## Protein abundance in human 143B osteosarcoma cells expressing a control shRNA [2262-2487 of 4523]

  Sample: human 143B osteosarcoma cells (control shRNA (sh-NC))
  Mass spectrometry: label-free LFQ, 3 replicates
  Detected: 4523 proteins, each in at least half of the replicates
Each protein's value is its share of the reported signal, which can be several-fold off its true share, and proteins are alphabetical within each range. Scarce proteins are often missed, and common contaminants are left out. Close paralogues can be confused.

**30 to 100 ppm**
  ATP-binding cassette sub-family D member 3 (ABCD3)
  Acetyl-CoA carboxylase 1 (ACACA)
  Golgi resident protein GCP60 (ACBD3)
  Acyl-coenzyme A thioesterase 2, mitochondrial (ACOT2/ACOT1)
  Beta-centractin (ACTR1B)
  Adipose-secreted signaling protein (ADISSP)
  Activity-dependent neuroprotector homeobox protein (ADNP)
  Brefeldin A-inhibited guanine nucleotide-exchange protein 2 (ARFGEF2)
  Rho GTPase-activating protein 17 (ARHGAP17)
  Rho guanine nucleotide exchange factor 2 (ARHGEF2)
  ADP-ribosylation factor-like protein 6-interacting protein 4 (ARL6IP4)
  Argininosuccinate lyase (ASL)
  Atlastin-2 (ATL2)
  Sarcoplasmic/endoplasmic reticulum calcium ATPase 3 (ATP2A3)
  V-type proton ATPase subunit D (ATP6V1D)
  ATR-interacting protein (ATRIP)
  BAG family molecular chaperone regulator 5 (BAG5)
  Calcium/calmodulin-dependent protein kinase type II subunit delta (CAMK2D)
  Core-binding factor subunit beta (CBFB)
  Coiled-coil domain-containing protein 12 (CCDC12)
  CD9 antigen (CD9)
  CDK5 regulatory subunit-associated protein 3 (CDK5RAP3)
  Chromodomain-helicase-DNA-binding protein 1 (CHD1)
  Charged multivesicular body protein 5 (CHMP5)
  Chromatin accessibility complex protein 1 (CHRAC1)
  Putative lipid scramblase CLPTM1 (CLPTM1)
  ATP-dependent clpX-like chaperone, mitochondrial (CLPX)
  CCR4-NOT transcription complex subunit 9 (CNOT9)
  CB1 cannabinoid receptor-interacting protein 1 (CNRIP1)
  Conserved oligomeric Golgi complex subunit 2 (COG2)
  Conserved oligomeric Golgi complex subunit 4 (COG4)
  Coilin (COIL)
  2-methoxy-6-polyprenyl-1,4-benzoquinol methylase, mitochondrial (COQ5)
  Cleavage and polyadenylation specificity factor subunit 1 (CPSF1)
  Carnitine O-palmitoyltransferase 2, mitochondrial (CPT2)
  Casein kinase I isoform alpha (CSNK1A1/CSNK1A1L)
  Cullin-4B (CUL4B)
  Pre-mRNA-splicing factor CWC22 homolog (CWC22)
  CWF19-like protein 1 (CWF19L1)
  Cytochrome P450 20A1 (CYP20A1)
  Death domain-associated protein 6 (DAXX)
  mRNA-decapping enzyme 1A (DCP1A)
  dCTP pyrophosphatase 1 (DCTPP1)
  DCN1-like protein 5 (DCUN1D5)
  Protein DDI1 homolog 2 (DDI2)
  Probable ATP-dependent RNA helicase DDX41 (DDX41)
  2-oxoadipate dehydrogenase complex component E1 (DHTKD1)
  Pre-mRNA-splicing factor ATP-dependent RNA helicase PRP16 (DHX38)
  Dynamin-binding protein (DNMBP)
  Diphthine methyl ester synthase (DPH5)
  Dipeptidyl peptidase 9 (DPP9)
  Protein dpy-30 homolog (DPY30)
  Desmoplakin (DSP)
  Enoyl-CoA delta isomerase 2 (ECI2)
  Early endosome antigen 1 (EEA1)
  Eukaryotic initiation factor 4A-II (EIF4A2)
  Elongin-A (ELOA)
  ER membrane protein complex subunit 2 (EMC2)
  ER membrane protein complex subunit 6 (EMC6)
  Endoglin (ENG)
  Epoxide hydrolase 1 (EPHX1)
  Endoplasmic reticulum aminopeptidase 1 (ERAP1)
  DNA excision repair protein ERCC-6-like (ERCC6L)
  Persulfide dioxygenase ETHE1, mitochondrial (ETHE1)
  Exocyst complex component 3 (EXOC3)
  Exocyst complex component 5 (EXOC5)
  Exosome complex component RRP43 (EXOSC8)
  FAS-associated death domain protein (FADD)
  Oxaloacetate tautomerase FAHD2A, mitochondrial (FAHD2A/FAHD2B)
  Protein FAM107B (FAM107B)
  Protein FAM118B (FAM118B)
  F-box only protein 22 (FBXO22)
  F-BAR domain only protein 2 (FCHO2)
  Acidic fibroblast growth factor intracellular-binding protein (FIBP)
  Peptidyl-prolyl cis-trans isomerase FKBP11 (FKBP11)
  Forkhead box protein J3 (FOXJ3)
  Forkhead box protein K1 (FOXK1)
  Glutamate--cysteine ligase regulatory subunit (GCLM)
  Glycine cleavage system H protein, mitochondrial (GCSH)
  Golgi to ER traffic protein 4 homolog (GET4)
  PDZ domain-containing protein GIPC1 (GIPC1)
  Guanine nucleotide-binding protein subunit alpha-11 (GNA11)
  Guanine nucleotide-binding protein subunit beta-4 (GNB4)
  Glucosamine 6-phosphate N-acetyltransferase (GNPNAT1)
  Probable glutathione peroxidase 8 (GPX8)
  General transcription factor IIF subunit 1 (GTF2F1)
  General transcription factor 3C polypeptide 1 (GTF3C1)
  HAUS augmin-like complex subunit 6 (HAUS6)
  Heme-binding protein 2 (HEBP2)
  Isoleucine--tRNA ligase, mitochondrial (IARS2)
  Integrator complex subunit 3 (INTS3)
  Integrin alpha-4 (ITGA4)
  LanC-like protein 2 (LANCL2)
  Protein LLP homolog (LLPH)
  Lipoma-preferred partner (LPP)
  Lipopolysaccharide-responsive and beige-like anchor protein (LRBA)
  Luc7-like protein 3 (LUC7L3)
  Melanoma-associated antigen D2 (MAGED2)
  m-AAA protease-interacting protein 1, mitochondrial (MAIP1)
  Microtubule-associated protein 1 light chain 3 beta 2 (MAP1LC3B2/MAP1LC3B)
  Mitogen-activated protein kinase 8 (MAPK8/MAPK10)
  Methionine--tRNA ligase, mitochondrial (MARS2)
  Membrane-bound acylglycerophosphatidylinositol O-acyltransferase MBOAT7 (MBOAT7)
  Mapk-regulated corepressor-interacting protein 1 (MCRIP1)
  Calcium uniporter protein, mitochondrial (MCU)
  7SK snRNA methylphosphate capping enzyme (MEPCE)
  Microfibrillar-associated protein 1 (MFAP1)
  DNA mismatch repair protein Mlh1 (MLH1)
  Large ribosomal subunit protein uL4m (MRPL4)
  Small ribosomal subunit protein mS31 (MRPS31)
  RNA-binding protein Musashi homolog 2 (MSI2)
  Phosphatidylinositol-3,5-bisphosphate 3-phosphatase MTMR6 (MTMR6)
  Serine/threonine-protein kinase mTOR (MTOR)
  Unconventional myosin-Ie (MYO1E)
  Unconventional myosin-VI (MYO6)
  N-alpha-acetyltransferase 25, NatB auxiliary subunit (NAA25)
  N-acetyl-D-glucosamine kinase (NAGK)
  Gamma-soluble NSF attachment protein (NAPG)
  Nuclear cap-binding protein subunit 3 (NCBP3)
  Nucleoporin NDC1 (NDC1)
  NADH dehydrogenase [ubiquinone] 1 beta subcomplex subunit 7 (NDUFB7)
  Ribosome quality control complex subunit NEMF (NEMF)
  Neudesin (NENF)
  Cysteine desulfurase (NFS1)
  Neuroguidin (NGDN)
  NHL repeat-containing protein 2 (NHLRC2)
  Protein NipSnap homolog 2 (NIPSNAP2)
  Notchless protein homolog 1 (NLE1)
  Glycylpeptide N-tetradecanoyltransferase 1 (NMT1)
  Nucleolar protein 16 (NOP16)
  Ribosome biogenesis protein NSA2 homolog (NSA2)
  Sterol-4-alpha-carboxylate 3-dehydrogenase, decarboxylating (NSDHL)
  5'-nucleotidase domain-containing protein 2 (NT5DC2)
  Cytosolic Fe-S cluster assembly factor NUBP1 (NUBP1)
  Diphosphoinositol polyphosphate phosphohydrolase 3-beta (NUDT11/NUDT10)
  Nuclear pore complex protein Nup205 (NUP205)
  Nuclear pore complex protein Nup214 (NUP214)
  Nuclear pore complex protein Nup85 (NUP85)
  Oxysterol-binding protein 1 (OSBP)
  Deubiquitinase OTUD6B (OTUD6B)
  Protein PALS2 (PALS2)
  4'-phosphopantetheine phosphatase (PANK4)
  Protein PAT1 homolog 1 (PATL1)
  PRKC apoptosis WT1 regulator protein (PAWR)
  Phosducin-like protein 3 (PDCL3)
  Pyridoxal kinase (PDXK)
  Protein pelota homolog (PELO)
  14 kDa phosphohistidine phosphatase (PHPT1)
  Pleckstrin-2 (PLEK2)
  RNA-binding protein PNO1 (PNO1)
  Polymerase delta-interacting protein 3 (POLDIP3)
  Serine/threonine-protein phosphatase 2A 56 kDa regulatory subunit delta isoform (PPP2R5D)
  PRPF4B
  Proteasome assembly chaperone 2 (PSMG2)
  Protein prenyltransferase alpha subunit repeat-containing protein 1 (PTAR1)
  Focal adhesion kinase 1 (PTK2)
  Tyrosine-protein phosphatase non-receptor type 12 (PTPN12)
  Tyrosine-protein phosphatase non-receptor type 23 (PTPN23)
  Periodic tryptophan protein 1 homolog (PWP1)
  Periodic tryptophan protein 2 homolog (PWP2)
  Dihydropteridine reductase (QDPR)
  Geranylgeranyl transferase type-2 subunit alpha (RABGGTA)
  RB1-inducible coiled-coil protein 1 (RB1CC1)
  Retinoblastoma-like protein 1 (RBL1)
  RNA-binding protein 26 (RBM26)
  RNA 3'-terminal phosphate cyclase-like protein (RCL1)
  Replication factor C subunit 5 (RFC5)
  Ras-related protein R-Ras (RRAS)
  RRP12-like protein (RRP12)
  RRP15-like protein (RRP15)
  Ribosomal RNA-processing protein 8 (RRP8)
  NAD(P)H oxidoreductase RTN4IP1, mitochondrial (RTN4IP1)
  RUS family member 1 (RUSF1)
  SAP30-binding protein (SAP30BP)
  SCRIB
  Sentrin-specific protease 3 (SENP3)
  Mitochondrial dicarboxylate carrier (SLC25A10)
  ADP/ATP translocase 3 (SLC25A6)
  Adenosine 3'-phospho 5'-phosphosulfate transporter 1 (SLC35B2)
  Kanadaptin (SLC4A1AP)
  SWI/SNF-related matrix-associated actin-dependent regulator of chromatin subfamily A member 4 (SMARCA4)
  SWI/SNF complex subunit SMARCC2 (SMARCC2)
  SWI/SNF-related matrix-associated actin-dependent regulator of chromatin subfamily E member 1 (SMARCE1)
  Smad nuclear-interacting protein 1 (SNIP1)
  SPRY domain-containing protein 4 (SPRYD4)
  Steroid receptor RNA activator 1 (SRA1)
  Splicing regulatory glutamine/lysine-rich protein 1 (SREK1)
  Cohesin subunit SA-2 (STAG2)
  Striatin-interacting protein 1 (STRIP1)
  Striatin-3 (STRN3)
  Striatin-4 (STRN4)
  Syntaxin-18 (STX18)
  Synaptophysin-like protein 1 (SYPL1)
  Threonine--tRNA ligase, mitochondrial (TARS2)
  TATA box-binding protein-like 1 (TBPL1)
  FAST kinase domain-containing protein 4 (TBRG4)
  tRNA (guanine(6)-N(2))-methyltransferase THUMP3 (THUMPD3)
  Transmembrane 9 superfamily member 3 (TM9SF3)
  Transmembrane protein 214 (TMEM214)
  Transmembrane protein 256 (TMEM256)
  Transformer-2 protein homolog alpha (TRA2A)
  Thyroid receptor-interacting protein 6 (TRIP6)
  tRNA (guanine(26)-N(2))-dimethyltransferase (TRMT1)
  TSC22 domain family protein 1 (TSC22D1)
  Translin-associated protein X (TSNAX)
  Transcription termination factor 2 (TTF2)
  Uveal autoantigen with coiled-coil domains and ankyrin repeats (UACA)
  Ubiquitin-associated protein 2 (UBAP2)
  Ubiquitin-conjugating enzyme E2 T (UBE2T)
  E3 ubiquitin-protein ligase UHRF1 (UHRF1)
  Protein unc-45 homolog A (UNC45A)
  Ubiquitin carboxyl-terminal hydrolase 13 (USP13)
  U3 small nucleolar RNA-associated protein 15 homolog (UTP15)
  Vascular endothelial zinc finger 1 (VEZF1)
  Intermembrane lipid transfer protein VPS13A (VPS13A)
  Vacuolar protein sorting-associated protein 45 (VPS45)
  von Willebrand factor A domain-containing protein 8 (VWA8)
  WW domain-binding protein 2 (WBP2)
  WD repeat-containing protein 43 (WDR43)
  WD repeat-containing protein 46 (WDR46)
  WD repeat-containing protein 5 (WDR5)
  WD repeat-containing protein 82 (WDR82)
  WD repeat-containing protein 89 (WDR89)
  YTH domain-containing protein 1 (YTHDC1)
  Zinc finger protein 330 (ZNF330)
  Cytoplasmic 60S subunit biogenesis factor ZNF622 (ZNF622)